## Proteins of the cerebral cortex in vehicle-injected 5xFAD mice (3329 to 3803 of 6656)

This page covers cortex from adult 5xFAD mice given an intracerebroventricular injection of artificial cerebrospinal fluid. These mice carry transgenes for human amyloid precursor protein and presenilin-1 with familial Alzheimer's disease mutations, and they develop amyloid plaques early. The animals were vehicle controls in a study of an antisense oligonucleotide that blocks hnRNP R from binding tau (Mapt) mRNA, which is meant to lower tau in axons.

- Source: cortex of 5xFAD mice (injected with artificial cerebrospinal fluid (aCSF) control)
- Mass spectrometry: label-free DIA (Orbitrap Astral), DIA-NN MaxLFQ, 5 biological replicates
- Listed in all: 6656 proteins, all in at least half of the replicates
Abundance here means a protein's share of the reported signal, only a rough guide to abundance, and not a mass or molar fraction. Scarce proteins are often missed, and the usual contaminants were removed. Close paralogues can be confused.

| gene | protein id | share (ppm) |
| --- | --- | --- |
| Uba5 | Q8VE47 | 17 |
| Isoc2b | Q9DCC7 | 17 |
| Septin2 | P42208 | 17 |
| AW551984 | Q8BGF0 | 17 |
| Prmt8 | Q6PAK3 | 17 |
| Ilf3 | Q9Z1X4 | 17 |
| Stat3 | P42227 | 17 |
| Cic | Q924A2 | 17 |
| Ap3s1 | Q9DCR2 | 17 |
| Ophn1 | Q99J31 | 17 |
| Slc25a40 | Q8BGP6 | 17 |
| Uggt1 | Q6P5E4 | 17 |
| Ankh | Q9JHZ2 | 17 |
| Serpinb8 | O08800 | 17 |
| Cacna2d3 | Q9Z1L5 | 17 |
| Mief1 | Q8BGV8 | 17 |
| Jam2 | Q9JI59 | 17 |
| Itpka | Q8R071 | 17 |
| Rwdd1 | Q9CQK7 | 17 |
| Timp2 | P25785 | 17 |
| Rps27 | Q6ZWU9 | 17 |
| Sec61a2 | Q9JLR1 | 17 |
| Gucy1a2 | F8VQK3 | 17 |
| Ndufaf5 | A2APY7 | 17 |
| Spcs2 | Q9CYN2 | 17 |
| Pld4 | Q8BG07 | 17 |
| Srp54 | P14576 | 17 |
| Igkc | P01837 | 17 |
| Strip1 | Q8C079 | 17 |
| Nudt18 | Q3U2V3 | 17 |
| Pcbd1 | P61458 | 17 |
| Tha1 | Q6XPS7 | 17 |
| Gabrg2 | P22723 | 17 |
| Gnptab | Q69ZN6 | 17 |
| Ubxn2b | Q0KL01 | 17 |
| Chrm3 | Q9ERZ3 | 17 |
| Ntaq1 | Q80WB5 | 17 |
| Foxk1 | P42128 | 17 |
| Dap3 | Q9ER88 | 17 |
| Ids | Q08890 | 17 |
| Drap1 | Q9D6N5 | 17 |
| Cabp1 | Q9JLK7 | 17 |
| Gmpr | Q9DCZ1 | 17 |
| Zfyve16 | Q80U44 | 17 |
| Galnt2 | Q6PB93 | 17 |
| Fgd1 | P52734 | 17 |
| Eny2 | Q9JIX0 | 17 |
| Cdk5rap3 | Q99LM2 | 17 |
| Dbnl | Q62418 | 17 |
| Slc35a4 | A0A087WQH8 | 17 |
| Lgi2 | Q8K4Z0 | 17 |
| Adra1b | P97717 | 17 |
| Cdc123 | Q8CII2 | 17 |
| Ccdc90b | Q8C3X2 | 17 |
| Snrnp40 | Q6PE01 | 17 |
| Ina | P46660 | 17 |
| Aox1 | O54754 | 17 |
| Sec16a | E9QAT4 | 17 |
| Thnsl2 | Q80W22 | 17 |
| Chka | O54804 | 17 |
| Crppa | Q5RJG7 | 17 |
| Gnpat | P98192 | 17 |
| Katnal1 | Q8K0T4 | 17 |
| Dock2 | Q8C3J5 | 17 |
| Ilvbl | Q8BU33 | 17 |
| Dazap1 | Q9JII5 | 17 |
| Cdc73 | Q8JZM7 | 17 |
| Sgsh | Q9EQ08 | 17 |
| Nup35 | Q8R4R6 | 17 |
| Plekho2 | Q8K124 | 17 |
| Cntn4 | Q69Z26 | 17 |
| Eif2b2 | Q99LD9 | 17 |
| Agpat5 | Q9D1E8 | 16 |
| Tspan14 | Q8QZY6 | 16 |
| Slc6a8 | Q8VBW1 | 16 |
| Aldh3a1 | P47739 | 16 |
| Bcas3 | Q8CCN5 | 16 |
| Dusp14 | Q9JLY7 | 16 |
| Hnrnpdl | Q9Z130 | 16 |
| Nipa1 | Q8BHK1 | 16 |
| Pctp | P53808 | 16 |
| Strbp | Q91WM1 | 16 |
| Vash1 | Q8C1W1 | 16 |
| Rnf123 | Q5XPI3 | 16 |
| Prelid3a | Q8VE85 | 16 |
| Lrba | Q9ESE1 | 16 |
| Kctd1 | Q5M956 | 16 |
| Brox | Q8K2Q7 | 16 |
| Prex1 | Q69ZK0 | 16 |
| Ebp | P70245 | 16 |
| Scaf4 | Q7TSH6 | 16 |
| Sec14l1 | A8Y5H7 | 16 |
| Ptprf | A2A8L5 | 16 |
| Bmpr2 | O35607 | 16 |
| Rars2 | Q3U186 | 16 |
| Emc3 | Q99KI3 | 16 |
| Ube2v1 | Q9CZY3 | 16 |
| Lrrn1 | Q61809 | 16 |
| F11r | O88792 | 16 |
| Plcxd3 | Q8BLJ3 | 16 |
| Elmod2 | Q8BGF6 | 16 |
| Tmem222 | Q8BVA2 | 16 |
| Meak7 | Q8K0P3 | 16 |
| Irf2bp2 | E9Q1P8 | 16 |
| Igkv8-28 | A0A075B5N3 | 16 |
| C1qtnf5 | Q8K479 | 16 |
| Creld2 | Q9CYA0 | 16 |
| Raver1 | Q9CW46 | 16 |
| Ctbs | Q8R242 | 16 |
| Rgs20 | Q9QZB1 | 16 |
| Fermt2 | Q8CIB5 | 16 |
| Mtcl3 | Q6NZL0 | 16 |
| Dop1b | Q3UHQ6 | 16 |
| Sez6l | Q6P1D5 | 16 |
| Epha7 | Q61772 | 16 |
| Actl6a | Q9Z2N8 | 16 |
| Hip1 | Q8VD75 | 16 |
| Matk | P41242 | 16 |
| Ier3ip1 | Q9CR20 | 16 |
| Nectin3 | Q9JLB9 | 16 |
| Clvs2 | Q8BG92 | 16 |
| Impa2 | Q91UZ5 | 16 |
| Kars1 | Q99MN1 | 16 |
| Zdhhc17 | Q80TN5 | 16 |
| Myo5a | Q99104 | 16 |
| Maged1 | Q9QYH6 | 16 |
| Sec11c | Q9D8V7 | 16 |
| Zfpl1 | Q9DB43 | 16 |
| Lage3 | Q9CR70 | 16 |
| Pptc7 | Q6NVE9 | 16 |
| Ppp6r1 | Q7TSI3 | 16 |
| Eif2b5 | Q8CHW4 | 16 |
| Scd2 | P13011 | 16 |
| Slc5a3 | Q9JKZ2 | 16 |
| Snx16 | Q8C080 | 16 |
| Dnajc9 | Q91WN1 | 16 |
| Mlip | Q5FW52 | 16 |
| Flnb | Q80X90 | 16 |
| Dmd | P11531 | 16 |
| Pnck | Q9QYK9 | 16 |
| Casp6 | O08738 | 16 |
| Mrps5 | Q99N87 | 16 |
| Dlg3 | P70175 | 16 |
| Commd5 | Q8R395 | 16 |
| Emc1 | Q8C7X2 | 16 |
| Gstt2 | Q61133 | 16 |
| Plppr3 | Q7TPB0 | 16 |
| Lman1 | Q9D0F3 | 16 |
| Iigp1 | Q9QZ85 | 16 |
| Adam17 | Q9Z0F8 | 16 |
| Crybb1 | Q9WVJ5 | 16 |
| Gskip | Q8BGR8 | 16 |
| Vrk1 | Q80X41 | 16 |
| Ptdss2 | Q9Z1X2 | 16 |
| Rraga | Q80X95 | 16 |
| Cep41 | Q99NF3 | 16 |
| Ncf1 | Q09014 | 16 |
| Cog6 | Q8R3I3 | 16 |
| Hnrnpll | Q921F4 | 16 |
| Ppp1r13b | Q62415 | 16 |
| Chid1 | Q922Q9 | 16 |
| Hs1bp3 | Q3TC93 | 16 |
| Robo2 | Q7TPD3 | 16 |
| Otulin | Q3UCV8 | 16 |
| Phospho1 | Q8R2H9 | 15 |
| Rufy2 | Q8R4C2 | 15 |
| Atxn1 | P54254 | 15 |
| Pdzd8 | B9EJ80 | 15 |
| Cog2 | Q921L5 | 15 |
| Snrpa | Q62189 | 15 |
| Crtac1 | Q8R555 | 15 |
| Tmem63c | Q8CBX0 | 15 |
| Ccny | Q8BGU5 | 15 |
| Serhl | Q9EPB5 | 15 |
| Hpx | Q91X72 | 15 |
| Cspg4 | Q8VHY0 | 15 |
| Rtn4rl2 | Q7M6Z0 | 15 |
| Ubac1 | Q8VDI7 | 15 |
| Cbl | P22682 | 15 |
| Chmp1a | Q921W0 | 15 |
| Gabrb1 | P50571 | 15 |
| Rapgef1 | A1L338 | 15 |
| Zmiz2 | Q8CIE2 | 15 |
| Pdyn | O35417 | 15 |
| Slc25a53 | A2AF28 | 15 |
| Tmem38a | Q3TMP8 | 15 |
| Fa2h | Q5MPP0 | 15 |
| Snd1 | Q78PY7 | 15 |
| Hnrnpa0 | Q9CX86 | 15 |
| Agps | Q8C0I1 | 15 |
| Gbp9 | Q8BTS3 | 15 |
| Hpf1 | Q8CFE2 | 15 |
| Nkiras1 | Q8CEC5 | 15 |
| Efr3a | Q8BG67 | 15 |
| Padi2 | Q08642 | 15 |
| Trmt5 | Q9D0C4 | 15 |
| Limd2 | Q8BGB5 | 15 |
| Ube3c | Q80U95 | 15 |
| Chordc1 | Q9D1P4 | 15 |
| Rpl10a | P53026 | 15 |
| Tmtc3 | Q8BRH0 | 15 |
| Ttc19 | Q8CC21 | 15 |
| Bak1 | O08734 | 15 |
| Otud7b | B2RUR8 | 15 |
| Qtrt1 | Q9JMA2 | 15 |
| Ssbp4 | Q3U4B1 | 15 |
| Scn8a | Q9WTU3 | 15 |
| Dnajb4 | Q9D832 | 15 |
| Mroh1 | E0CZ22 | 15 |
| Dlg4 | Q62108 | 15 |
| Cox15 | Q8BJ03 | 15 |
| Sorcs3 | Q8VI51 | 15 |
| Nr2c2 | P49117 | 15 |
| Mospd2 | Q9CWP6 | 15 |
| Erlin2 | Q8BFZ9 | 15 |
| Tnfaip8l3 | Q3TBL6 | 15 |
| Nelfa | Q8BG30 | 15 |
| Sptbn4 | E9PX29 | 15 |
| Rae1 | Q8C570 | 15 |
| Szrd1 | Q6NXN1 | 15 |
| Podxl | Q9R0M4 | 15 |
| Afg1l | Q3V384 | 15 |
| Mbnl2 | Q8C181 | 15 |
| Syt5 | Q9R0N5 | 15 |
| Slitrk2 | Q810C0 | 15 |
| Tle1 | Q62440 | 15 |
| Rnf13 | O54965 | 15 |
| Cpne2 | P59108 | 15 |
| Cog8 | Q9JJA2 | 15 |
| Cav1 | P49817 | 15 |
| Gmeb2 | P58929 | 15 |
| Abcb10 | Q9JI39 | 15 |
| Map7 | O88735 | 15 |
| Tp53bp1 | P70399 | 15 |
| Anp32e | P97822 | 15 |
| Atp13a1 | Q9EPE9 | 15 |
| Atf2 | P16951 | 15 |
| Golm2 | Q6P2L7 | 15 |
| Prelp | Q9JK53 | 15 |
| Nrg3 | O35181 | 15 |
| Dip2b | Q3UH60 | 15 |
| Hykk | Q5U5V2 | 15 |
| Nrxn2 | E9Q7X7 | 15 |
| Dda1 | Q9D9Z5 | 15 |
| Rb1 | P13405 | 15 |
| Urm1 | Q9D2P4 | 15 |
| Sdsl | Q8R238 | 14 |
| Mgrn1 | Q9D074 | 14 |
| Usp11 | Q99K46 | 14 |
| Mrpl53 | Q9D1H8 | 14 |
| Mtx2 | O88441 | 14 |
| Itga7 | Q61738 | 14 |
| Wdr54 | Q9R0D8 | 14 |
| Mgst1 | Q91VS7 | 14 |
| Reep6 | Q9JM62 | 14 |
| Slc38a1 | Q8K2P7 | 14 |
| Galnt1 | O08912 | 14 |
| Itih3 | Q61704 | 14 |
| Erg28 | Q9ERY9 | 14 |
| Eif3c | Q8R1B4 | 14 |
| Stxbp2 | Q64324 | 14 |
| Neu1 | O35657 | 14 |
| H2-K1 | P01901 | 14 |
| Galnt16 | Q9JJ61 | 14 |
| Acvr1b | Q61271 | 14 |
| Arhgef26 | D3YYY8 | 14 |
| Chmp1b1 | Q99LU0 | 14 |
| Fdft1 | P53798 | 14 |
| Swap70 | Q6A028 | 14 |
| Mark1 | Q8VHJ5 | 14 |
| Prrc1 | Q3UPH1 | 14 |
| Fzd2 | Q9JIP6 | 14 |
| Tbce | Q8CIV8 | 14 |
| Efnb1 | P52795 | 14 |
| Fgd4 | Q91ZT5 | 14 |
| Ppcdc | Q8BZB2 | 14 |
| Src | P05480 | 14 |
| Lum | P51885 | 14 |
| Mboat7 | Q8CHK3 | 14 |
| Eno3 | P21550 | 14 |
| Tram1 | Q91V04 | 14 |
| Gtf2a1 | Q99PM3 | 14 |
| Fam8a1 | Q3URQ4 | 14 |
| Tmem143 | Q8VD26 | 14 |
| Kgd4 | Q9CQX8 | 14 |
| Cacnb1 | Q8R3Z5 | 14 |
| Rab27a | Q9ERI2 | 14 |
| Dnajc11 | Q5U458 | 14 |
| Ankrd63 | A2ARS0 | 14 |
| Nradd | Q8CJ26 | 14 |
| Shisa9 | Q9CZN4 | 14 |
| Nat8f1 | Q9JIZ0 | 14 |
| Gak | Q99KY4 | 14 |
| Nrip3 | Q9JJR9 | 14 |
| Cnot3 | Q8K0V4 | 14 |
| Sf3a2 | Q62203 | 14 |
| Plcb4 | Q91UZ1 | 14 |
| Dffa | O54786 | 14 |
| Cobll1 | Q3UMF0 | 14 |
| Bola3 | Q8CEI1 | 14 |
| Emc7 | Q9EP72 | 14 |
| Cd2ap | Q9JLQ0 | 14 |
| Smndc1 | Q8BGT7 | 14 |
| Crot | Q9DC50 | 14 |
| Kif5c | P28738 | 14 |
| Mix23 | Q8R3Q6 | 14 |
| Prkar1b | P12849 | 14 |
| Scfd1 | Q8BRF7 | 14 |
| Heph | Q9Z0Z4 | 14 |
| Cyp7b1 | Q60991 | 14 |
| Trappc2l | Q9JME7 | 14 |
| Cep170 | Q6A065 | 14 |
| Slc29a3 | Q99P65 | 14 |
| Sgcd | P82347 | 14 |
| Rhog | P84096 | 14 |
| Exoc6 | Q8R313 | 14 |
| Mmaa | Q8C7H1 | 14 |
| Ttyh2 | Q3TH73 | 14 |
| Cyb5r4 | Q3TDX8 | 14 |
| Slc25a29 | Q8BL03 | 14 |
| Stk38l | Q7TSE6 | 14 |
| Nab2 | Q61127 | 14 |
| G3bp1 | P97855 | 14 |
| Ppp4c | P97470 | 14 |
| Erap1 | Q9EQH2 | 14 |
| Sqstm1 | Q64337 | 14 |
| Sdf4 | Q61112 | 14 |
| Irf3 | P70671 | 14 |
| Mboat2 | Q8R3I2 | 14 |
| Mrpl37 | Q921S7 | 14 |
| Tsc2 | Q61037 | 14 |
| Gucy1a1 | Q9ERL9 | 14 |
| Katnb1 | Q8BG40 | 14 |
| Dnaja3 | Q99M87 | 14 |
| Mtss2 | Q6P9S0 | 14 |
| Arid1b | E9Q4N7 | 14 |
| Prps2 | Q9CS42 | 14 |
| Pgghg | Q8BP56 | 14 |
| Anxa1 | P10107 | 14 |
| Lrrc20 | Q8CI70 | 14 |
| Hp | Q61646 | 14 |
| Fam107b | Q3TGF2 | 14 |
| Zdhhc5 | Q8VDZ4 | 14 |
| Psmg2 | Q9EST4 | 14 |
| C1d | O35473 | 14 |
| Capn5 | O08688 | 14 |
| Nudcd3 | Q8R1N4 | 14 |
| Haghl | Q9DB32 | 14 |
| Tulp3 | O88413 | 14 |
| Ttbk1 | Q6PCN3 | 14 |
| Gjc2 | Q8BQU6 | 14 |
| Qsox1 | Q8BND5 | 14 |
| Cd14 | P10810 | 14 |
| D430041D05Rik | A0A2R8VKG2 | 14 |
| Dcun1d2 | Q8BZJ7 | 14 |
| Tmem205 | Q91XE8 | 14 |
| Josd2 | Q9CR30 | 14 |
| Actn2 | Q9JI91 | 14 |
| Dcun1d5 | Q9CXV9 | 14 |
| Plppr2 | Q8VCY8 | 14 |
| Zfand1 | Q8BFR6 | 13 |
| Bod1 | Q5SQY2 | 13 |
| Anapc2 | Q8BZQ7 | 13 |
| Clip1 | Q922J3 | 13 |
| H1-5 | P43276 | 13 |
| Nudt13 | Q8JZU0 | 13 |
| Elapor2 | Q3UZV7 | 13 |
| Pde10a | Q8CA95 | 13 |
| Timm23 | Q9WTQ8 | 13 |
| Aim2 | Q91VJ1 | 13 |
| Mettl9 | Q9EPL4 | 13 |
| Wars2 | Q9CYK1 | 13 |
| Smarcc2 | Q6PDG5 | 13 |
| Scrg1 | O88745 | 13 |
| Lgals3 | P16110 | 13 |
| Ap3m1 | Q9JKC8 | 13 |
| Trub1 | Q8C0D0 | 13 |
| Smpdl3a | P70158 | 13 |
| Hdgfl2 | Q3UMU9 | 13 |
| Slc5a6 | Q5U4D8 | 13 |
| Gtf2i | Q9ESZ8 | 13 |
| Npdc1 | Q64322 | 13 |
| Epg5 | Q80TA9 | 13 |
| Fkbp15 | Q6P9Q6 | 13 |
| Sema6a | O35464 | 13 |
| Tspan15 | F7BWT7 | 13 |
| Snx17 | Q8BVL3 | 13 |
| Nrn1 | Q8CFV4 | 13 |
| Mink1 | Q9JM52 | 13 |
| Fmn2 | Q9JL04 | 13 |
| Rwdd4 | Q9CPR1 | 13 |
| Acss2 | Q9QXG4 | 13 |
| Pygm | Q9WUB3 | 13 |
| Commd1 | Q8K4M5 | 13 |
| Clip2 | Q9Z0H8 | 13 |
| Usp32 | F8VPZ3 | 13 |
| Stx17 | Q9D0I4 | 13 |
| Kctd16 | Q5DTY9 | 13 |
| Trrap | Q80YV3 | 13 |
| Abcc4 | E9Q236 | 13 |
| Tmem181a | A0A338P7C9 | 13 |
| Mettl16 | Q9CQG2 | 13 |
| Cldnd1 | Q9CQX5 | 13 |
| Prkcg | P63318 | 13 |
| Pacs2 | Q3V3Q7 | 13 |
| Dnaaf5 | B9EJR8 | 13 |
| Coa6 | Q8BGD8 | 13 |
| Med24 | Q99K74 | 13 |
| Sash1 | P59808 | 13 |
| Srsf11 | E9Q6E5 | 13 |
| Borcs7 | Q9CRC6 | 13 |
| Elp4 | Q9ER73 | 13 |
| Bfar | Q8R079 | 13 |
| Vamp4 | O70480 | 13 |
| Mrpl45 | Q9D0Q7 | 13 |
| Chchd10 | Q7TNL9 | 13 |
| Ptpn5 | P54830 | 13 |
| Igsf11 | P0C673 | 13 |
| Myorg | Q69ZQ1 | 13 |
| Iah1 | Q9DB29 | 13 |
| Ube2h | P62257 | 13 |
| Erlec1 | Q8VEH8 | 13 |
| Lipe | P54310 | 13 |
| Elmo2 | Q8BHL5 | 13 |
| Ablim2 | Q8BL65 | 13 |
| Klc2 | O88448 | 13 |
| Reps2 | Q80XA6 | 13 |
| Larp4b | Q6A0A2 | 13 |
| Tpm4 | Q6IRU2 | 13 |
| Bcl9 | Q9D219 | 13 |
| Lpcat1 | Q3TFD2 | 13 |
| Cda | P56389 | 13 |
| Oxa1l | Q8BGA9 | 13 |
| Ltf | P08071 | 13 |
| Asic1 | Q6NXK8 | 13 |
| Abcb6 | Q9DC29 | 13 |
| Kirrel1 | Q80W68 | 13 |
| Wdr18 | Q4VBE8 | 13 |
| Pip5k1a | P70182 | 13 |
| Fbxo3 | Q9DC63 | 13 |
| Fam219a | Q9D772 | 13 |
| Gtf2f2 | Q8R0A0 | 13 |
| Zmpste24 | Q80W54 | 13 |
| Kcnj13 | P86046 | 13 |
| Wdfy1 | E9Q4P1 | 13 |
| Nelfb | Q8C4Y3 | 13 |
| Tgm2 | P21981 | 13 |
| Celsr2 | Q9R0M0 | 13 |
| Arsg | Q3TYD4 | 13 |
| Ctbp2 | P56546 | 13 |
| Cetn2 | Q9R1K9 | 13 |
| Fen1 | P39749 | 13 |
| Sec24a | Q3U2P1 | 13 |
| Hcn3 | O88705 | 13 |
| Rnf181 | Q9CY62 | 13 |
| Lias | Q99M04 | 13 |
| Mtpap | Q9D0D3 | 13 |
| Q8C5K5 | Q8C5K5 | 13 |
| Ndfip2 | Q91ZP6 | 13 |
| Tpk1 | Q9R0M5 | 13 |
| Prmt1 | Q9JIF0 | 13 |
| Stub1 | Q9WUD1 | 13 |
| Ptpn12 | P35831 | 13 |
| Phpt1 | Q9DAK9 | 13 |
| Tuba3a | P05214 | 13 |
| Dctn1 | O08788 | 13 |
| Ddx1 | Q91VR5 | 13 |
| Poldip2 | Q91VA6 | 13 |
| Abcc3 | B2RX12 | 13 |
| Rprd2 | Q6NXI6 | 13 |
| Sowahc | Q8C0J6 | 13 |
| Sorbs2 | Q3UTJ2 | 13 |
| Vamp5 | Q9Z2P8 | 13 |
| Fnbp1 | Q80TY0 | 13 |
| Skic3 | F8VPK0 | 13 |